**LPG 20:4**

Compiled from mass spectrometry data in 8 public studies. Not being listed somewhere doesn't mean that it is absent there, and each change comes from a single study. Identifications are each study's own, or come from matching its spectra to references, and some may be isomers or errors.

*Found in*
- brain organoids (Homo sapiens) [1 study]
- Hep3B cells (Homo sapiens) [1 study]
- iPSC-derived microglia (Homo sapiens) [1 study]
- Neuro2A cells (Mus musculus) [1 study]
- liver (Mus musculus) [1 study]
- brain (Mus musculus) [1 study]
- cortex (Mus musculus) [1 study]
- optic tectum (Xenopus laevis) [1 study]

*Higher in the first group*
- GBA1 knockout vs wild type, in human iPSC-derived microglia-like cells (iMG): 1.7x (n=3)